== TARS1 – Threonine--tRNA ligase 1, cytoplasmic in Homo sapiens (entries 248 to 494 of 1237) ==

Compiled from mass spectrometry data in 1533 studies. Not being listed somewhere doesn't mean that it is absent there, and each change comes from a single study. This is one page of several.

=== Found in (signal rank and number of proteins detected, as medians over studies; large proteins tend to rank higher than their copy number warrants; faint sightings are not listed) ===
LNCaP-abl cells | no. 220 of 1900 (1 study)
ML-2 cells | no. 390 of 5800 (1 study)
pancreatic duct-like organoids | no. 330 of 4200 (1 study)
HFFF-TERT fibroblasts (Homo sapiens with human cytomegalovirus) | no. 390 of 5800 (1 study)
iPSC-derived cardiac cells | no. 420 of 6800 (1 study)
EOL-1 cells | no. 390 of 5900 (1 study)
SW1710 cells | no. 260 of 2500 (1 study)
iPSC-derived microglia | no. 410 of 6500 (3 studies, 260 to 780)
HEK293T cells (Homo sapiens with Severe acute respiratory syndrome coronavirus 2) | no. 370 of 5200 (1 study)
RPE1 cells | no. 290 of 3000 (5 studies, 250 to 510)
limbal epithelial stem cells | no. 330 of 4100 (1 study)
brain microvascular endothelial cells | no. 380 of 5300 (3 studies, 310 to 510)
MelJuSo cells | no. 370 of 5000 (2 studies, 210 to 530)
iPSC-derived myoblasts | no. 390 of 5700 (1 study)
KYSE-270 cells | no. 470 of 8300 (1 study)
iPSC-derived neural cells | no. 480 of 8300 (1 study)
dermal lymphatic endothelial cells | no. 360 of 4600 (1 study)
SK-N-SH cells (Homo sapiens with Severe acute respiratory syndrome coronavirus 2) | no. 360 of 4600 (1 study)
DLD-1 cells | no. 320 of 3800 (9 studies, middle half 320 to 360)
hTERT RPE-1 cells | no. 450 of 7100 (3 studies, 140 to 600)
pericytes | no. 430 of 6500 (1 study)
pancreas | no. 320 of 3600 (6 studies, 110 to 1300)
low-grade serous ovarian carcinoma cell lines | no. 390 of 5500 (1 study)
gastric cancer cell lines | no. 460 of 7500 (1 study)
NCI-H660 cells | no. 520 of 9500 (1 study)
KG-1a cells | no. 410 of 6000 (1 study)
NB1 cells | no. 490 of 8300 (2 studies, 250 to 740)
BT-549 cells | no. 420 of 5900 (4 studies, 160 to 600)
cancer-associated fibroblasts | no. 440 of 6700 (2 studies, 220 to 670)
SK-N-BE(2) cells (Homo sapiens with Human alphaherpesvirus 3) | no. 410 of 5600 (1 study)
C-28/I2 cells | no. 340 of 3800 (1 study)
KM12C cells | no. 450 of 6800 (1 study)
SKOV3-IP1 cells | no. 440 of 6300 (1 study)
AMO-1 cells | no. 350 of 3900 (2 studies, 290 to 400)
tumor | no. 440 of 6200 (1 study)
neuroepithelial stem cells | no. 320 of 3200 (1 study)
THP-1 macrophages | no. 380 of 4800 (9 studies, middle half 270 to 780)
Merkel cell carcinoma xenograft tumor (Homo sapiens with Mus musculus) | no. 580 of 11000 (1 study)
hepatic stellate cells | no. 450 of 6400 (1 study)
astrocytes | no. 350 of 4000 (3 studies, 320 to 650)
MRC-5 cells | no. 330 of 3500 (3 studies, 280 to 850)
VCaP cells | no. 480 of 7100 (1 study)
SUIT-2 cells | no. 280 of 2500 (1 study)
pluripotent stem cells | no. 430 of 5600 (1 study)
MIA PaCa-2 cells | no. 410 of 5200 (12 studies, middle half 360 to 500)
CaOV3 cells | no. 410 of 5000 (1 study)
CCRF-CEM cells | no. 350 of 3600 (1 study)
VM-Cub-1 cells | no. 280 of 2400 (1 study)
KM12SM cells | no. 470 of 6700 (1 study)
DAOY cells | no. 440 of 5900 (2 studies, 370 to 520)
LOUCY cells | no. 350 of 3600 (1 study)
OCI-AML5 cells | no. 450 of 5900 (1 study)
KURAMOCHI cells | no. 420 of 5100 (1 study)
pericytes (Homo sapiens with Human immunodeficiency virus 1 with Severe acute respiratory syndrome coronavirus 2) | no. 470 of 6500 (1 study)
embryoid bodies | no. 500 of 7200 (1 study)
colon cancer cells | no. 460 of 6100 (1 study)
cortical organoids | no. 410 of 4900 (4 studies, 280 to 1100)
metastatic pancreatic ductal adenocarcinoma tumor | no. 490 of 7000 (1 study)
Hs68 cells | no. 200 of 1200 (1 study)
SEM cells | no. 530 of 8100 (1 study)
osteoblasts | no. 500 of 7100 (1 study)
A2780 cells | no. 460 of 6100 (4 studies, 280 to 850)
Jurkat cells | no. 450 of 5600 (19 studies, middle half 280 to 580)
BT12 cells | no. 290 of 2400 (1 study)
cultured breast cell line | no. 500 of 6900 (1 study)
HL-60 cells | no. 410 of 4600 (6 studies, 100 to 2800)
testis | no. 460 of 5700 (1 study)
CHME3 cells | no. 370 of 3800 (1 study)
SKM-1 cells | no. 470 of 6000 (1 study)
pancreatic ductal adenocarcinoma cells | no. 230 of 1400 (1 study)
SiHa cells | no. 230 of 1400 (1 study)
mesenchymal stem cells | no. 420 of 4800 (4 studies, 320 to 1500)
BLM cells | no. 540 of 7700 (1 study)
cardiac fibroblasts | no. 340 of 3200 (2 studies, 200 to 490)
ACH-3P cells | no. 310 of 2600 (1 study)
SW480 cells | no. 500 of 6500 (9 studies, middle half 260 to 590)
MEG-01 cells | no. 530 of 7300 (2 studies, 360 to 690)
3D bone model | no. 360 of 3300 (1 study)
induced neurons | no. 480 of 5900 (5 studies, 440 to 700)
Calu-3 cells (Homo sapiens with Severe acute respiratory syndrome coronavirus 2) | no. 540 of 7400 (4 studies, 200 to 680)
SK-N-BE(2) cells | no. 500 of 6600 (2 studies, 490 to 520)
MOLT-16 cells | no. 360 of 3400 (1 study)
D283 Med cells | no. 610 of 9600 (1 study)
skeletal muscle myotubes | no. 370 of 3400 (2 studies, 220 to 510)
Caki-1 cells | no. 300 of 2200 (3 studies, 200 to 780)
glioma stem cells | no. 530 of 7000 (3 studies, 400 to 580)
HPB-ALL cells | no. 360 of 3200 (1 study)
U251 cells | no. 470 of 5400 (3 studies, 460 to 800)
A549-ACE2 cells (Homo sapiens with Severe acute respiratory syndrome-related coronavirus) | no. 490 of 5700 (1 study)
dental pulp stem cells | no. 430 of 4400 (1 study)
MD55A3 cells | no. 570 of 7700 (1 study)
OMM2.5 cells | no. 380 of 3400 (1 study)
glioblastoma stem cells | no. 380 of 3400 (1 study)
cholangiocytes | no. 570 of 7500 (1 study)
JHOC-5 cells | no. 540 of 6900 (2 studies, 540 to 550)
AC16 cells | no. 530 of 6500 (2 studies, 400 to 650)
MOLM-13 cells | no. 460 of 4800 (4 studies, 290 to 620)
HBEC3-KT cells | no. 450 of 4600 (1 study)
internal thoracic artery endothelial cells | no. 360 of 3000 (1 study)
trophoblast stem cells | no. 480 of 5200 (2 studies, 400 to 560)
bone marrow mesenchymal stromal cells | no. 470 of 4800 (2 studies, 300 to 630)
KM12 cells | no. 500 of 5500 (2 studies, 100 to 890)
P12-ICHIKAWA cells | no. 390 of 3300 (1 study)
NCI-H2030 cells | no. 500 of 5600 (2 studies, 370 to 640)
keratinocytes | no. 430 of 4100 (6 studies, 210 to 580)
HT-29 cells | no. 570 of 7100 (6 studies, 230 to 810)
KCNR cells | no. 630 of 8700 (1 study)
MM6 cells | no. 520 of 5900 (1 study)
colorectal cancer organoids | no. 460 of 4600 (4 studies, 360 to 580)
fibroblasts | no. 520 of 5700 (6 studies, 210 to 1100)
DKFZ-BT66 cells | no. 520 of 5700 (1 study)
SQ20B cells | no. 390 of 3200 (1 study)
bronchial epithelial cells (Homo sapiens with Severe acute respiratory syndrome coronavirus 2) | no. 500 of 5400 (1 study)
ES-2 cells | no. 480 of 4800 (1 study)
pericytes (Homo sapiens with Severe acute respiratory syndrome coronavirus 2) | no. 560 of 6500 (1 study)
ECRF24 cells | no. 400 of 3300 (1 study)
Huh7 cells (Homo sapiens with SARS coronavirus) | no. 560 of 6500 (1 study)
HPAF-II cells | no. 360 of 2700 (3 studies, 260 to 390)
MM.1S cells | no. 510 of 5400 (7 studies, 140 to 700)
Capan-2 cells | no. 420 of 3700 (2 studies, 350 to 500)
IMR-90 cells | no. 610 of 7500 (1 study)
SK-HEP-1 cells | no. 430 of 3600 (1 study)
HUVEC | no. 550 of 6000 (7 studies, 310 to 950)
OE19 cells | no. 400 of 3200 (1 study)
Caki-2 cells | no. 410 of 3300 (1 study)
bronchial epithelial cells (Homo sapiens with Severe acute respiratory syndrome-related coronavirus) | no. 530 of 5400 (1 study)
iPSC-derived retinal pigment epithelium | no. 630 of 7600 (1 study)
SGBS preadipocytes | no. 370 of 2600 (1 study)
myospheres | no. 360 of 2500 (1 study)
prostate cancer organoids | no. 610 of 7100 (1 study)
organotypic epidermis | no. 590 of 6700 (1 study)
retina | no. 460 of 4100 (2 studies, 260 to 670)
prostate tumor xenograft | no. 280 of 1500 (1 study)
MAST109 cells | no. 680 of 8700 (1 study)
breast cell lines | no. 350 of 2300 (1 study)
Mast97 cells | no. 680 of 8700 (1 study)
MCF10A cells | no. 430 of 3400 (11 studies, middle half 280 to 680)
MNT-1 cells | no. 560 of 5800 (2 studies, 500 to 610)
OVCAR-3 cells | no. 630 of 7300 (3 studies, 610 to 1100)
pancreatic β-like cell spheroids | no. 360 of 2400 (1 study)
SK-MEL-2 cells | no. 600 of 6600 (1 study)
ARPE-19 cells | no. 600 of 6600 (2 studies, 490 to 720)
pancreatic stellate cells | no. 390 of 2800 (2 studies, 290 to 490)
cytotrophoblast progenitor cells | no. 400 of 2900 (1 study)
hTERT-BJ-5ta fibroblasts | no. 360 of 2300 (1 study)
H226 cells | no. 420 of 3100 (1 study)
Huh7 cells (Homo sapiens with Severe acute respiratory syndrome coronavirus 2) | no. 580 of 5900 (2 studies, 380 to 770)
Ewing sarcoma cells | no. 640 of 7300 (1 study)
Huh1 cells | no. 580 of 5900 (2 studies, 400 to 750)
Ramos cells | no. 510 of 4500 (5 studies, 330 to 1000)
RPMI-8226 cells | no. 600 of 6200 (2 studies, 500 to 690)
SF188 cells | no. 400 of 2800 (1 study)
SK-MEL-239 cells | no. 520 of 4700 (1 study)
hippocampal graft (Homo sapiens with Mus musculus) | no. 670 of 7600 (1 study)
oral squamous cell carcinoma | no. 520 of 4600 (1 study)
BE(2)-C cells | no. 570 of 5400 (2 studies, 550 to 590)
CD34+ hematopoietic stem/progenitor cells | no. 640 of 7000 (1 study)
reticulocytes | no. 260 of 1200 (1 study)
CD8+ CAR-T cells | no. 620 of 6400 (1 study)
SK-BR-3 cells | no. 580 of 5600 (3 studies, 180 to 1400)
HCC827 cells | no. 520 of 4500 (2 studies, 150 to 890)
synovial fibroblasts | no. 600 of 6000 (1 study)
foreskin fibroblasts | no. 420 of 3000 (3 studies, 320 to 740)
ACHN cells | no. 460 of 3400 (1 study)
hCMEC/D3 cells | no. 580 of 5500 (2 studies, 510 to 650)
OE33 cells | no. 530 of 4600 (2 studies, 320 to 740)
hESC-derived organoids | no. 660 of 7200 (1 study)
Expi293F cells | no. 460 of 3400 (1 study)
medulloblastoma | no. 690 of 7700 (2 studies, 520 to 860)
PEER cells | no. 460 of 3400 (1 study)
RD cells | no. 690 of 7700 (2 studies, 570 to 820)
neural stem cells | no. 720 of 8400 (2 studies, 560 to 880)
SK-MEL-28 cells | no. 660 of 7000 (2 studies, 470 to 860)
SK-N-BE(2)-C cells | no. 540 of 4700 (1 study)
H1944 cells | no. 410 of 2700 (1 study)
Mono-Mac-6 cells | no. 610 of 6000 (1 study)
lung microvascular endothelial cells | no. 540 of 4600 (1 study)
PeTa cells | no. 480 of 3700 (1 study)
activated CD4+ T cells | no. 470 of 3400 (1 study)
U937 cells | no. 590 of 5400 (6 studies, 140 to 870)
SK-OV-3 cells | no. 540 of 4400 (4 studies, 250 to 860)
OCI-Ly1 cells | no. 720 of 7900 (1 study)
TIG-3 cells | no. 660 of 6700 (1 study)
synovial membrane | no. 680 of 7000 (1 study)
NUGC cells | no. 380 of 2200 (1 study)
Calu-3 cells | no. 700 of 7400 (2 studies, 560 to 850)
ALL-SIL cells | no. 470 of 3300 (1 study)
C-33 A cells | no. 300 of 1400 (1 study)
mobilized peripheral blood CD34+ cells | no. 750 of 8300 (1 study)
CD4+ CAR-T cells | no. 600 of 5100 (1 study)
HSB-2 cells | no. 480 of 3300 (1 study)
MCF7 cells | no. 540 of 4200 (37 studies, middle half 460 to 690)
jejunal enteroids | no. 690 of 6700 (1 study)
MDA-MB-436 cells | no. 340 of 1600 (1 study)
myoblasts (Homo sapiens with Zika virus) | no. 490 of 3300 (1 study)
OVSAHO cells | no. 600 of 5000 (1 study)
CFPAC-1 cells | no. 410 of 2300 (1 study)
HepG2 cells | no. 680 of 6200 (19 studies, middle half 380 to 860)
22Rv1 cells | no. 630 of 5200 (7 studies, 190 to 1600)
melanoma | no. 740 of 7300 (3 studies, 300 to 1200)
trophectoderm stem cells | no. 480 of 3000 (1 study)
LN-18 cells | no. 420 of 2300 (1 study)
HFF-1 cells (Homo sapiens with Human betaherpesvirus 5) | no. 620 of 5100 (1 study)
cerebral organoids | no. 680 of 6100 (7 studies, 260 to 1100)
bronchial epithelial cells | no. 530 of 3700 (3 studies, 270 to 680)
H460 cells | no. 610 of 4800 (2 studies, 200 to 1000)
NLF cells | no. 530 of 3600 (1 study)
aortic endothelial cells | no. 700 of 6100 (2 studies, 550 to 840)
cardiac microtissue | no. 510 of 3300 (1 study)
granulosa cells | no. 560 of 4000 (4 studies, 350 to 800)
coronary artery smooth muscle cells | no. 530 of 3600 (2 studies, 520 to 540)
Huh7 cells | no. 750 of 7000 (12 studies, middle half 370 to 830)
WPMY-1 cells | no. 500 of 3100 (1 study)
ovarian tumor | no. 770 of 7300 (3 studies, 540 to 1100)
SH-SY5Y cells | no. 760 of 7100 (16 studies, middle half 470 to 870)
T47D cells | no. 590 of 4300 (8 studies, middle half 370 to 740)
dermal fibroblasts | no. 660 of 5300 (10 studies, middle half 490 to 990)
BEAS-2B cells | no. 460 of 2500 (3 studies, 320 to 830)
iPSC-derived dopaminergic neurons | no. 850 of 8800 (1 study)
peripheral blood leukemia cells | no. 680 of 5600 (3 studies, 590 to 1100)
pancreatic tumor | no. 650 of 5100 (4 studies, 510 to 1000)
leukemic stem/progenitor cells | no. 820 of 7800 (1 study)
brain endothelial cells | no. 850 of 8500 (1 study)
iPSC-derived cortical neurons | no. 680 of 5500 (2 studies, 370 to 1000)
myoblasts | no. 480 of 2700 (2 studies, 470 to 490)
KGN cells | no. 590 of 4100 (3 studies, 340 to 700)
HCA2 fibroblasts | no. 410 of 2000 (1 study)
HGEK-16 gingival keratinocytes (Homo sapiens with Aggregatibacter aphrophilus) | no. 540 of 3300 (1 study)
SUP-T1 cells | no. 480 of 2700 (2 studies, 390 to 580)
epidermis of skin equivalent | no. 560 of 3700 (1 study)
HMC3 cells | no. 840 of 8100 (2 studies, 370 to 1300)
blood outgrowth endothelial cells | no. 860 of 8300 (1 study)
gingival fibroblasts (Homo sapiens with Human alphaherpesvirus 1) | no. 680 of 5200 (1 study)
adrenal gland | no. 750 of 6300 (3 studies, 390 to 1400)
BT40 cells | no. 640 of 4600 (1 study)
iPSC-derived podocytes | no. 550 of 3400 (1 study)
HGEK-16 gingival keratinocytes (Homo sapiens with Aggregatibacter aphrophilus with Aggregatibacter actinomycetemcomitans) | no. 550 of 3300 (1 study)
pancreatic islets | no. 650 of 4700 (3 studies, 270 to 680)
HGEK-16 gingival keratinocytes | no. 530 of 3100 (1 study)
colorectal tumor | no. 600 of 4000 (5 studies, 500 to 1200)
prostate cancer cells | no. 800 of 7100 (3 studies, 290 to 840)
T cells | no. 580 of 3700 (7 studies, 280 to 880)
skin fibroblasts | no. 610 of 4100 (9 studies, middle half 510 to 840)
neural stem cell spheroids | no. 490 of 2600 (1 study)
astrocytes (Homo sapiens with Severe acute respiratory syndrome coronavirus 2) | no. 710 of 5600 (1 study)
KARPAS-45 cells | no. 550 of 3400 (1 study)
pleura | no. 710 of 5500 (1 study)